Navitoclax versus vehicle in mouse pancreas with cerulein-induced acute pancreatitis

Mice with cerulein-induced acute pancreatitis were treated with Navitoclax or vehicle, and whole pancreata were collected 24 h after induction. Navitoclax is a BH3 mimetic that blocks the anti-apoptotic proteins BCL2, BCL-xL and BCL-w. It was tested as a way to shift acinar cell death from necrosis to apoptosis.

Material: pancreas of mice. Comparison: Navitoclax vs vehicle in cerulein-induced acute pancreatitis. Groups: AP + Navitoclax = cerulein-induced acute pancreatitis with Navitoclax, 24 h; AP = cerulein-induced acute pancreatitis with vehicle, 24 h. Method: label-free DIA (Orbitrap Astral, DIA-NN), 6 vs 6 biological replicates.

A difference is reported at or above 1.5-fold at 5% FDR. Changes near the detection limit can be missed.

Of 8290 proteins compared, 12 were higher and 1 lower in “AP + Navitoclax” than in “AP”.

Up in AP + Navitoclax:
gene,protein name,factor,consistent replicates,q
Mcl1,Induced myeloid leukemia cell differentiation protein Mcl-1 homolog,2.1×,6/6,0.04
Junb,Transcription factor JunB,2×,6/6,0.02

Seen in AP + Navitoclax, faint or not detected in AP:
gene name,description,replicates detected
Ccl8,C-C motif chemokine 8,6/6
Sphkap,A-kinase anchor protein SPHKAP,5/6
Sdcbp2,Syntenin-2,6/6
Kif4,Chromosome-associated kinesin KIF4,5/6
Phlda1,Pleckstrin homology-like domain family A member 1,6/6
Fgd6,"FYVE, RhoGEF and PH domain-containing protein 6",5/6
Ccn1,CCN family member 1,6/6
2700097O09Rik,RIKEN cDNA 2700097O09 gene,5/6
Znf219,Zinc finger protein 219,6/6
Trim27,Zinc finger protein RFP,5/6

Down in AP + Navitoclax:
gene name,name,factor,consistent replicates,q
Abhd2,Monoacylglycerol lipase ABHD2,3.3×,5/5,0.001

Mcl-1, an anti-apoptotic BCL2 family member that Navitoclax does not inhibit, is higher with treatment, a possible compensatory response. The chemokine CCL8 is detected in pancreatitis with Navitoclax but not with vehicle. Rows detected only with the drug have no control value, so their size of change is undefined and they are best read with caution.